== Cerebral cavernous malformations 2 protein (CCM2) in Homo sapiens [Q9BSQ5] ==

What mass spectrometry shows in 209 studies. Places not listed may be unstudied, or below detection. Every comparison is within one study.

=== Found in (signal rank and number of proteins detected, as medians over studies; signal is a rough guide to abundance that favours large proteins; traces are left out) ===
- saliva	#530 of 1000 (1 study)
- decidua	#820 of 1900 (1 study)
- OCI-Ly1 cells	#2000 of 7900 (1 study)
- germinal vesicle oocytes	#1800 of 6000 (1 study)
- 2-cell embryo	#2300 of 6100 (1 study)
- KBM-7 cells	#2600 of 7500 (1 study)
- soleus muscle	#2300 of 5800 (1 study)
- blood platelets	#1800 of 3700 (2 studies, 1500 to 2200)
- iPSC-derived retinal pigment epithelium	#2900 of 7600 (1 study)
- memory T cells	#2500 of 5500 (1 study)
- dermal fibroblasts	#2600 of 5900 (3 studies, 1700 to 4400)
- ME-1 cells	#2600 of 5800 (1 study)
- iPSC-derived myoblasts	#2600 of 5700 (1 study)
- neutrophils	#2400 of 5000 (1 study)
- naive T cells	#2600 of 5400 (1 study)
- platelets	#2200 of 3600 (2 studies, 1900 to 2400)
- Kasumi-1 cells	#2400 of 4500 (3 studies, 2300 to 2800)
- LP-1 cells	#3300 of 8100 (1 study)
- NB4 cells	#2900 of 6000 (1 study)
- peripheral blood mononuclear cells	#3000 of 6100 (4 studies, 2300 to 3300)
- MM.1S cells	#3200 of 6800 (5 studies, 1800 to 4700)
- LNCaP cells	#3700 of 8800 (1 study)
- EOL-1 cells	#3000 of 5900 (1 study)
- skin fibroblasts	#3300 of 6800 (2 studies, 2100 to 4400)
- mesangial cells	#3300 of 6800 (1 study)
- iPSC-derived astrocytes	#3100 of 6000 (2 studies, 3000 to 3200)
- monocyte-derived macrophages	#3100 of 5800 (2 studies, 2800 to 3300)
- MRC-5 cells	#3100 of 5900 (1 study)
- vertebra bone marrow	#3000 of 5400 (1 study)
- mature monocyte-derived dendritic cells	#2500 of 3800 (1 study)
- OPM-2 cells	#3700 of 8100 (1 study)
- Ramos cells	#3300 of 6600 (3 studies, 2900 to 3400)
- OCI-AML3 cells	#2700 of 4500 (2 studies, 1900 to 3600)
- KG-1 cells	#3200 of 6000 (1 study)
- blood neutrophils	#2900 of 4700 (2 studies, 2400 to 3400)
- SK-N-BE(2) cells	#3700 of 7600 (1 study)
- AMO-1 cells	#3100 of 5300 (1 study)
- dental pulp stem cells	#2800 of 4400 (1 study)
- monocyte-derived mature dendritic cells	#2700 of 3900 (1 study)
- KG-1a cells	#3300 of 6000 (1 study)
- T cells	#3100 of 5300 (2 studies, 3000 to 3300)
- mobilized peripheral blood CD34+ cells	#4000 of 8300 (1 study)
- TIG-3 cells	#3600 of 6700 (1 study)
- JJN-3 cells	#4000 of 8400 (1 study)
- MRC-5 cells (Homo sapiens with Simian adenovirus Y25 with Severe acute respiratory syndrome coronavirus 2)	#3400 of 5900 (1 study)
- hippocampus	#3300 of 5300 (1 study)
- cultured adipocytes	#3500 of 6000 (1 study)
- synovial membrane	#3800 of 7000 (1 study)
- liver	#3100 of 4500 (1 study)
- BT-549 cells	#3600 of 5900 (2 studies, 3100 to 4000)
- NCI-H660 cells	#4500 of 9500 (1 study)
- MEG-01 cells	#4000 of 7300 (2 studies, 3800 to 4200)
- T-ALL cells	#4100 of 7500 (1 study)
- temporal cortex	#3400 of 5300 (1 study)
- T47D cells	#3800 of 6400 (2 studies, 3100 to 4500)
- TEX cells	#3900 of 6800 (1 study)
- induced neurons	#4200 of 7800 (2 studies, 3000 to 5400)
- BT-474 cells	#4100 of 7300 (2 studies, 3100 to 5000)
- pericytes	#3800 of 6500 (1 study)
- CD4+CCR6+ T cells	#3400 of 5000 (1 study)
- pericytes (Homo sapiens with Severe acute respiratory syndrome coronavirus 2)	#3900 of 6500 (1 study)
- cerebral cortex	#3500 of 5500 (1 study)
- pericytes (Homo sapiens with Human immunodeficiency virus 1 with Severe acute respiratory syndrome coronavirus 2)	#3900 of 6500 (1 study)
- iPSC-derived neurons	#4400 of 8100 (3 studies, 4200 to 4400)
- DAOY cells	#4100 of 7000 (1 study)
- MIA PaCa-2 cells	#3800 of 6100 (2 studies)
- U2OS cells	#4100 of 7000 (6 studies, 3000 to 5500)
- SD-1 cells	#3700 of 5700 (1 study)
- HEK293 cells	#4600 of 8700 (2 studies, 4400 to 4800)
- HMy2.C1R cells	#4300 of 7700 (1 study)
- MFM223 and MDA-MB-231 cells	#4100 of 6900 (1 study)
- white matter	#4100 of 6900 (1 study)
- iPSC-derived cardiomyocytes	#4000 of 6500 (1 study)
- COR-L24 cells	#4600 of 8500 (1 study)
- leukemic stem/progenitor cells	#4400 of 7800 (1 study)
- lentoid bodies	#4600 of 8700 (1 study)
- Calu-3 cells (Homo sapiens with Severe acute respiratory syndrome coronavirus 2)	#4300 of 7500 (2 studies, 4100 to 4500)
- SH-SY5Y cells	#4700 of 8700 (7 studies, 3300 to 5300)
- bronchial epithelial cells	#3700 of 5500 (1 study)
- THP-1 macrophages	#4200 of 7100 (1 study)
- MV4-11 cells	#4100 of 6700 (5 studies, 2900 to 4700)
- AML cells	#3800 of 5700 (1 study)
- synovial fibroblasts	#3900 of 6000 (1 study)
- pleura	#3800 of 5500 (1 study)
- THP-1 macrophages (Homo sapiens with Vaccinia virus)	#4300 of 7200 (1 study)
- dermal microvascular endothelial cells	#4100 of 6500 (1 study)
- AsPC-1 cells	#4200 of 6700 (1 study)
- MOLT-4 cells	#4000 of 6100 (1 study)
- MCF-7 cells	#4600 of 8000 (5 studies, 2500 to 5600)
- NCI-H929 cells	#4700 of 8500 (1 study)
- iPSC-derived dopaminergic neurons	#4800 of 8800 (1 study)
- articular chondrocytes	#4400 of 7200 (1 study)
- A549 cells (Homo sapiens with Simian adenovirus Y25 with Severe acute respiratory syndrome coronavirus 2)	#4100 of 6400 (1 study)
- OCI-AML5 cells	#4000 of 5900 (1 study)
- cancer cell lines	#4400 of 7300 (1 study)
- RC-K8 cells	#4600 of 7800 (1 study)
- 1321N1 cells	#5500 of 11000 (1 study)
- N/TERT-1 keratinocytes	#4400 of 6900 (1 study)
- PANC-1 cells	#4500 of 7200 (4 studies, 3200 to 5400)
- MCF10A cells	#4900 of 8400 (2 studies, 4300 to 5400)
- HFFF-TERT fibroblasts (Homo sapiens with Vaccinia virus)	#4000 of 5800 (1 study)
- Merkel cell carcinoma xenograft tumor (Homo sapiens with Mus musculus)	#5500 of 11000 (1 study)
- GAMG cells	#4400 of 7000 (2 studies, 4300 to 4600)
- NCI-H1568 cells	#4500 of 7200 (1 study)
- HaCaT cells	#5100 of 9000 (2 studies, 4500 to 5600)
- endothelial colony forming cells	#4900 of 8300 (1 study)
- pancreatic tumor	#4700 of 7600 (1 study)
- U-87 MG cells	#4600 of 7400 (1 study)
- Jurkat cells	#4700 of 7600 (6 studies, 3500 to 5500)
- SW480 cells	#5100 of 8800 (2 studies, 4500 to 5700)
- medulloblastoma	#4800 of 7700 (2 studies, 4500 to 5100)
- MEL202 R625G-DEG cells	#4900 of 7900 (1 study)
- PC-3 cells	#5000 of 8300 (2 studies, 4900 to 5100)
- NB1 cells	#5000 of 8300 (2 studies, 4400 to 5600)
- hTERT RPE-1 cells	#4900 of 7800 (2 studies)
- induced pluripotent stem cells	#5000 of 8000 (2 studies, 4600 to 5300)
- MDA-MB-231 cells	#5000 of 8200 (4 studies, 4200 to 6300)
- LNCaP AI cells	#4600 of 6700 (1 study)
- 1BR3-hTERT cells	#4800 of 7400 (1 study)
- cardiac endothelial cells	#5100 of 8400 (1 study)
- A-498 cells	#4800 of 7400 (1 study)
- 22Rv1 cells	#4800 of 7300 (1 study)
- H1299 cells	#4900 of 7500 (2 studies, 4800 to 5000)
- A549 cells	#4900 of 7600 (4 studies, 4200 to 5900)
- IMR-90 cells	#4900 of 7500 (1 study)
- medulloblastoma tumor	#5200 of 8300 (1 study)
- HT-29 cells	#5500 of 9400 (2 studies, 5200 to 5800)
- T-REx-293 cells	#5400 of 8900 (1 study)
- pancreatic islets	#4800 of 6900 (1 study)
- cultured breast cell line	#4800 of 6900 (1 study)
- Huh7 cells	#5400 of 8900 (2 studies, 4800 to 6000)
- prefrontal cortex	#5300 of 8500 (1 study)
- ARPE-19 cells	#5300 of 8300 (1 study)
- Huh7 cells (Homo sapiens with MERS coronavirus)	#4800 of 6900 (1 study)
- microglia	#4900 of 7200 (1 study)
- blood outgrowth endothelial cells	#5300 of 8300 (1 study)
- TT cells	#5200 of 8100 (1 study)
- lung	#5800 of 9800 (2 studies, 5300 to 6200)
- colorectal tumor	#5900 of 10000 (1 study)
- KCNR cells	#5500 of 8700 (1 study)
- head and neck squamous cell carcinoma tumor	#5700 of 9200 (1 study)
- HUVEC	#5500 of 8500 (3 studies, 4300 to 5700)
- LM2 cells	#5100 of 7400 (1 study)
- mammary xenograft tumor (Homo sapiens with Mus musculus)	#5400 of 8100 (1 study)
- lung endothelial cells	#5500 of 8500 (1 study)
- cerebral organoids	#5300 of 7800 (1 study)
- kidney tubular epithelial cells	#5800 of 9200 (1 study)
- liver endothelial cells	#5500 of 8400 (1 study)
- renal proximal tubular epithelial cells	#5200 of 7500 (1 study)
- SU.86.86 cells	#5400 of 7900 (1 study)
- MAST109 cells	#5700 of 8700 (1 study)
- lymphoma cell lines	#5900 of 9100 (1 study)
- Mast97 cells	#5800 of 8700 (1 study)
- SK-MEL-28 cells	#6500 of 11000 (1 study)
- kidney endothelial cells	#5800 of 8500 (1 study)
- MDA-MB-468 cells	#6600 of 11000 (1 study)
- prostate cancer cells	#6300 of 9600 (1 study)
- LS180 cells	#6700 of 11000 (1 study)
- HCT116 cells	#6800 of 11000 (1 study)
- SNU-C5 cells (Homo sapiens with Escherichia coli)	#6400 of 9100 (1 study)

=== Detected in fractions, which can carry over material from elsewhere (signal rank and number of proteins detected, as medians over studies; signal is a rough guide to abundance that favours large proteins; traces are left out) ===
- PANC-1 cells, extracellular vesicles	#360 of 2500 (1 study)
- cardiac progenitor cells, extracellular vesicles	#360 of 1300 (1 study)
- amniotic fluid, extracellular vesicles	#640 of 3400 (1 study)

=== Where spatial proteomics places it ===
- cytosol	NCI-H1568 cells, SGBS adipocytes
- plasma membrane (UniProt gives cytoplasm)	U2OS cells, HEK293 cells

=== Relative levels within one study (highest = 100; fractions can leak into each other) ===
- HCC70 cells 100, HCC1187 cells 81, MCF7 cells 73, SK-BR-3 cells 69, down to LCC2 cells 46
- MDA-MB-157 cells 100, HCC1143 cells 67, HCC1419 cells 61, MCF7 cells 58, down to SUM149PT cells 38
- SUP-B15 cells cell surface 100, BV-173 cells cell surface 43, TOM-1 cells cell surface 28, KOPN-8 cells cell surface 20
- ME-1 cells 100, NB4 cells 77, Kasumi-1 cells 77, EOL-1 cells 69, down to UT-7 cells 4
- COG-LL-394h cells 100, CCRF-HSB-2 cells 87, KOPN-8 cells 86, MHH-CALL-4 cells 80, down to NALM-6 cells 24
- COG-LL-394h cells 100, DND-41 cells 54, MHH-CALL-4 cells 50, MOLT-13 cells 50, down to LC4-1 cells 21
- fractions of trophectoderm stem cells: extracellular vesicles 100
- PANC-1 cells 100, MIA PaCa-2 cells 66, AsPC-1 cells 60, Panc 10.05 cells 36, down to SW1990 cells 17
- fractions of MDA-MB-231 cells: small extracellular vesicles 100, large extracellular vesicles 47, motile vesicles 33, blebbisomes 21

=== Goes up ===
- human 22Rv1 prostate cancer cells vs human RWPE-1 benign prostate epithelial cells; 22Rv1 prostate cancer cells vs benign RWPE-1 cells, both in MEM: 1.5x (n=3)
- human Calu-3 cells; SARS-CoV-2 infection (24 h) vs mock: 1.3x (n=3)
- 10-week cortical organoids differentiated from human induced pluripotent stem cells vs human induced pluripotent stem cells (UCLiOO017-A-1 line); cortical organoids (IDMA medium) vs undifferentiated iPSCs: quantified only in IDMA organoid (n=3)
- 10-week cortical organoids differentiated from human induced pluripotent stem cells vs human induced pluripotent stem cells (UCLiOO017-A-1 line); cortical organoids (BrainPhys medium) vs undifferentiated iPSCs: quantified only in BrainPhys organoid (n=3)
- cultured human cancer cells carrying mutant p53 R273H; p62 knockdown vs control shRNA: 2x (n=2)
- adipocytes differentiated in culture from stromal vascular fraction cells of human subcutaneous adipose tissue; rosiglitazone vs solvent control: 1.5x (n=7)
- embryoid bodies differentiated from human HS980 embryonic stem cells vs human HS980 embryonic stem cells; embryoid body differentiation vs undifferentiated stem cells: 1.5x (n=3)
- human GSC456 glioblastoma stem cells; YRDC knockdown vs control knockdown, both in high threonine medium: 1.4x (n=4)
- human HEK293T cells; chronic heat stress 39 °C for 4 days vs 37 °C, wild type: 2x (n=3)
- human HEK293T cells; chronic heat stress 39 °C for 4 days vs 37 °C, Hsp90α knockout: 2.8x (n=3)
- human HEK293T cells; chronic heat stress 39 °C for 4 days vs 37 °C, Hsp90β knockout: 2.5x (n=3)
- human hiPSC-derived Ngn2-induced neurons vs human hiPSCs; Ngn2-induced neurons (18 days) vs hiPSCs: 6.1x (n=2)
- H9 human embryonic stem cells differentiating into induced neurons by NGN2 induction; day 1 vs day 0 of neuronal differentiation: 1.3x (n=2)
- H9 human embryonic stem cells differentiating into induced neurons by NGN2 induction; day 2 vs day 0 of neuronal differentiation: 2.1x (n=2)
- H9 human embryonic stem cells differentiating into induced neurons by NGN2 induction; day 4 vs day 0 of neuronal differentiation: 2.6x (n=2)
- H9 human embryonic stem cells differentiating into induced neurons by NGN2 induction; day 6 vs day 0 of neuronal differentiation: 2.5x (n=2); this study has 3 more such comparisons
- human iPSC-derived cells carrying doxycycline-inducible NGN2, cultured feeder-free; day 7 of neuronal induction vs undifferentiated iPSCs: 3.5x (n=3)
- human iPSC-derived cells carrying doxycycline-inducible NGN2, cultured feeder-free; day 14 of neuronal induction vs undifferentiated iPSCs: 2.5x (n=3)
- human induced pluripotent stem cells differentiated into keratinocytes in culture; day 17 of differentiation vs day 0: 2.1x (n=5)
- human induced pluripotent stem cells differentiated into keratinocytes in culture; passage 0 vs day 17 of differentiation: 1.8x (n=5)
- human KOLF2.1J iPSCs differentiated into neurons in culture; day 3 of neuronal differentiation vs undifferentiated iPSCs: 1.6x (n=5)
- human KOLF2.1J iPSCs differentiated into neurons in culture; day 10 of neuronal differentiation vs undifferentiated iPSCs: 1.7x (n=5)
- human KOLF2.1J iPSCs differentiated into neurons in culture; day 14 of neuronal differentiation vs undifferentiated iPSCs: 1.7x (n=5)
- human KOLF2.1J iPSCs differentiated into neurons in culture; day 21 of neuronal differentiation vs undifferentiated iPSCs: 1.7x (n=5)
- human Ff-I01 iPSCs differentiated into hepatocyte-like cells in 2D culture; day 9 of differentiation vs day 0 iPSCs: 1.8x (n=3)
- human Ff-I01 iPSCs differentiated into hepatocyte-like cells in 2D culture; day 11 of differentiation vs day 0 iPSCs: 2.2x (n=3)
- human Ff-I01 iPSCs differentiated into hepatocyte-like cells in 2D culture; day 13 of differentiation vs day 0 iPSCs: 2.7x (n=3)
- human Ff-I01 iPSCs differentiated into hepatocyte-like cells in 2D culture; day 17 of differentiation vs day 0 iPSCs: 2x (n=2)
- human Ff-I01 iPSCs differentiated into hepatocyte-like cells in 2D culture; day 21 of differentiation vs day 0 iPSCs: 2.1x (n=3)
- liver tissue from patients with hepatocellular carcinoma; hepatocellular carcinoma tumor vs adjacent non-tumor tissue: 1.7x (n=124)
- human PaTu-8902 pancreatic cancer cells; 5 uM brequinar (24 h) vs DMSO: 1.3x (n=3)
- human PC3 prostate cancer cells vs human RWPE-1 benign prostate epithelial cells; PC3 prostate cancer cells vs benign RWPE-1 cells, both in MEM: 2.1x (n=3)
- human RPE1 cells arrested in G1 with palbociclib; palbociclib 6 days vs 2 days: 1.3x (n=3)
- human SH-SY5Y neuroblastoma cells; differentiated vs undifferentiated, wild type: 2.6x (n=3)
- human U251 glioblastoma cells; 10 µM L41 (72 h) vs untreated: 1.8x (n=3)
- human U251 glioblastoma cells; 10 µM ALGERNON (72 h) vs untreated: 1.5x (n=3)

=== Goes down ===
- extracellular vesicles isolated from human amniotic fluid; term vs second trimester gestation: 2.2x (n=6)
- primary B cells isolated from human peripheral blood and cultured; EBV infection (2 days) vs uninfected: 2.1x (n=3)
- primary B cells isolated from human peripheral blood and cultured; EBV infection (4 days) vs uninfected: 1.8x (n=3)
- primary B cells isolated from human peripheral blood and cultured; EBV infection (7 days) vs uninfected: 1.4x (n=3)
- concentrated conditioned medium of human bone marrow-derived multipotent stromal cells cultured in serum-free medium; CHIR99021 vs untreated: 2.2x (n=4)
- concentrated conditioned medium of human bone marrow-derived multipotent stromal cells cultured in serum-free medium; CHIR99021 plus IFN-gamma vs untreated: 2.1x (n=4)
- primary normal human bronchial epithelial cells (NHBE) grown in culture; DZNep vs vehicle, mock-infected: 1.5x (n=6)
- primary normal human bronchial epithelial cells (NHBE) grown in culture; DZNep vs vehicle, SARS-CoV-2 infected: 1.6x (n=6)
- human induced pluripotent stem cells 201B7 vs human dermal fibroblasts HDF1388 in culture; iPSC 201B7 vs parental dermal fibroblasts: 3.9x (n=3)
- small extracellular vesicles from the supernatant of human iPSC-derived astrocytes; JC polyomavirus infection (day 14) vs mock infection: 2.4x (n=4)
- small extracellular vesicles from the supernatant of human iPSC-derived astrocytes; JC polyomavirus infection (day 21) vs mock infection: 2.5x (n=4)
- small extracellular vesicles from the supernatant of human iPSC-derived astrocytes; JC polyomavirus infection (day 28) vs mock infection: 2.4x (n=4)
- small extracellular vesicles from the supernatant of human iPSC-derived astrocytes; TNFα and IL-1β stimulation (14 days) vs unstimulated: 1.8x (n=5)
- human MDA-MB-231 triple-negative breast cancer cells; TR-57 (150 nM, 48 h) vs DMSO vehicle: 1.5x (n=11)
- human OCI-Ly18 diffuse large B cell lymphoma cells; DOT1L inhibitor plus EZH2 inhibitor vs DMSO: 1.7x (n=4)
- in vitro stimulated primary human T cells; chronic vs acute stimulation at day 6: 4.7x (n=3)
- in vitro stimulated primary human T cells; chronic vs acute stimulation at day 8: 4.1x (n=3)
- human U-2 OS osteosarcoma cells; 32 °C vs 37 °C in non-silencing control cells: 1.6x (n=4)
- human umbilical vein endothelial cells (HUVEC) cultured under flow or static conditions; laminar shear stress vs static: 2.2x (n=4)
- human umbilical vein endothelial cells (HUVEC) cultured under flow or static conditions; laminar vs oscillatory shear stress: 2.4x (n=4)

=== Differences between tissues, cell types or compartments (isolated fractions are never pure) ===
- Homo sapiens A549 cells; late vs early endosomes, infected without amphotericin B: 2.1x lower (n=3)
- Homo sapiens cardiac progenitor cells extracellular vesicles; P1 subpopulation vs unfractionated bulk sEVs: 8.6x higher (n=4)
- Homo sapiens iPSC-derived cortical neurons; neurites vs somata, wild-type ZNF804A: quantified only in Neurite WT (n=5)
- extracellular vesicles from conditioned medium of human Jurkat cells; 30,000 g pellet vs 10,000 g pellet: 1.9x higher (n=3)
- extracellular vesicles from conditioned medium of human Jurkat cells; 100,000 g pellet vs 10,000 g pellet: 3.1x higher (n=3)
- extracellular vesicles from human MDA-MB-231 breast cancer cells; MoVes vs small EVs: 2.4x lower (n=3)
- Homo sapiens trophectoderm stem cells; extracellular vesicles vs whole cell lysate: quantified only in EVs (n=6)

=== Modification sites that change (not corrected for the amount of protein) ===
- S15 phosphorylation (Q9BSQ5): human PANC-1 pancreatic carcinoma cells; vvDD-IL2 vaccinia virus infection vs mock: 1.6x lower (n=4)
- S287 phosphorylation (Q9BSQ5): human OVCAR5 ovarian cancer cells; cisplatin for 24 h vs untreated, V5-CT45 cells: 2x lower (n=4)
- S287 phosphorylation (Q9BSQ5): differentiated human SGBS adipocytes at day 12; 2 µM rosiglitazone vs solvent control: 1.6x higher (n=4)
- S287 phosphorylation (Q9BSQ5): human skin-derived mast cells cultured from skin; SCF (8 min) vs untreated: 2.2x higher (n=3)
- S287 phosphorylation (Q9BSQ5): human skin-derived mast cells cultured from skin; SCF (30 min) vs untreated: 3.7x higher (n=3)
- S287 phosphorylation (Q9BSQ5): human skin-derived mast cells cultured from foreskin tissue; SCF (8 min) vs untreated: 2.2x higher (n=3)
- S287 phosphorylation (Q9BSQ5): human skin-derived mast cells cultured from foreskin tissue; SCF (30 min) vs untreated: 3.7x higher (n=3)
- S292 phosphorylation (Q9BSQ5): human OVCAR5 ovarian cancer cells; cisplatin for 24 h vs untreated, V5-CT45 cells: 1.7x lower (n=4)
- S384 phosphorylation (Q9BSQ5): human OVCAR5 ovarian cancer cells; cisplatin for 24 h vs untreated, V5-CT45 cells: 1.8x lower (n=4)
- S384 phosphorylation (Q9BSQ5): human retinal pigment epithelial cells; USP7 inhibitor (2 h) vs untreated: 1.3x lower (n=3)
- S384 phosphorylation (Q9BSQ5): human retinal pigment epithelial cells; USP7 inhibitor (4 h) vs untreated: 1.6x lower (n=2)
- S384 phosphorylation (Q9BSQ5): differentiated human SGBS adipocytes at day 12 vs human SGBS preadipocytes; differentiated adipocytes (solvent) vs preadipocytes: quantified only in preadipocytes (n=4)
- S384 phosphorylation (Q9BSQ5): human pluripotent stem cells differentiating into cerebral organoids; 4 days vs 0 min of differentiation: 1.5x higher (n=4)
- S384 phosphorylation (Q9BSQ5): human pluripotent stem cells differentiating into cerebral organoids; 8 days vs 0 min of differentiation: 1.7x higher (n=4)
- S384 phosphorylation (Q9BSQ5): human SW837 colorectal cancer cells; MRTX1257 (72 h) vs DMSO: 1.7x lower (n=4)
- S384 phosphorylation (Q9BSQ5): human U251 glioblastoma cells; 10 µM L41 (72 h) vs untreated: 1.5x higher (n=4)
- S393 phosphorylation (Q9BSQ5): human BL-2 Burkitt lymphoma cells; 30 min anti-IgM stimulation vs unstimulated, both with DMSO solvent: 1.7x higher (n=2)
- S393 phosphorylation (Q9BSQ5): washed blood platelets from healthy adult volunteers; CRP-XL (10 µg/ml, 5 min) vs resting: 1.5x higher (n=5)
- S393 phosphorylation (Q9BSQ5): human HaCaT cells; 10% serum (10 min) vs untreated: 5.7x higher (n=4)
- S393 phosphorylation (Q9BSQ5): human OVCAR5 ovarian cancer cells; cisplatin for 24 h vs untreated, V5 control cells: quantified only in V5 cisplatin 24h (n=4)
- S393 phosphorylation (Q9BSQ5): human PANC-1 pancreatic carcinoma cells; vvDD-IL2 vaccinia virus infection vs mock: 1.5x higher (n=4)
- S393 phosphorylation (Q9BSQ5): human skin-derived mast cells cultured from skin; SCF (8 min) vs untreated: 2.2x higher (n=3)
- S393 phosphorylation (Q9BSQ5): human skin-derived mast cells cultured from foreskin tissue; SCF (8 min) vs untreated: 2.2x higher (n=3)
- S396 phosphorylation (Q9BSQ5): human BL-2 Burkitt lymphoma cells; 30 min anti-IgM stimulation vs unstimulated, both with DMSO solvent: 1.4x higher (n=2)
- S416 phosphorylation (Q9BSQ5): human RPE1 epithelial cells; DYRK1B-SFB overexpression (doxycycline, 36 h) vs DYRK1B control line: 1.3x higher (n=2)
- S416 phosphorylation (Q9BSQ5): human RPE-1 retinal pigment epithelial cells; DYRK1A(WT)-SFB overexpression vs parental: 1.3x higher (n=4)
- S416 phosphorylation (Q9BSQ5): human RPE-1 retinal pigment epithelial cells; kinase-dead DYRK1A(K188R)-SFB vs wild-type DYRK1A-SFB overexpression: 1.3x lower (n=4)
- T239 phosphorylation (Q9BSQ5): human DLD-1 cells; 10% serum (10 min) vs untreated: 61x higher (n=4)
- T239 phosphorylation (Q9BSQ5): differentiated human SGBS adipocytes at day 12 vs human SGBS preadipocytes; differentiated adipocytes (solvent) vs preadipocytes: 1.8x higher (n=4)
- T241 phosphorylation (Q9BSQ5): human HaCaT cells; 10% serum (10 min) vs untreated: 13x lower (n=4)